**PSD-95 complexes from adult mouse striatum in Fmr1 knockout versus wild type**

Fragile X syndrome is caused by loss of FMRP, the Fmr1-encoded RNA-binding protein that represses translation of many synaptic mRNAs. Male mice lacking Fmr1 and wild-type littermates, both carrying a FLAG tag on endogenous PSD-95, were used to purify PSD-95 complexes from striatum at postnatal day 150 with anti-FLAG beads. The comparison asks which proteins associate differently with the postsynaptic scaffold when FMRP is missing.

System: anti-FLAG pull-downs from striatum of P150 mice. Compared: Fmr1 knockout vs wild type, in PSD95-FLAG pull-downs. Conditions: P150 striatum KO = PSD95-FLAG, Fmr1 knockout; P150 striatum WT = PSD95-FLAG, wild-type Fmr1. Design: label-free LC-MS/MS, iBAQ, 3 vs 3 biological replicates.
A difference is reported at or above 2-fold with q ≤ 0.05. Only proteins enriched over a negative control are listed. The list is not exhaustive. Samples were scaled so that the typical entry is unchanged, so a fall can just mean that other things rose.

Of 537 proteins compared, none was higher and 7 lower in “P150 striatum KO” than in “P150 striatum WT”.

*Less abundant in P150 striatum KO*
Gsn (Gelsolin): 26x; Actr3 (Actin-related protein 3): 12x; Adgra1 (Adhesion G protein-coupled receptor A1): 12x; Myh9 (Myosin-9): 6.9x; Myh10 (Myosin-10): 5.6x; Myl6 (Myosin light polypeptide 6): 4.3x; Actg1/Actb (Actin, cytoplasmic 2): 2.6x.

Six of the seven proteins that differ belong to the actin cytoskeleton: gelsolin, the Arp2/3 subunit Actr3, the non-muscle myosin II heavy chains Myh9 and Myh10 with their light chain Myl6, and cytoplasmic actin. The seventh is the adhesion receptor Adgra1. All are lower in the knockout pull-downs. These measurements capture how much of each protein co-purifies with PSD-95, not its total level in the tissue.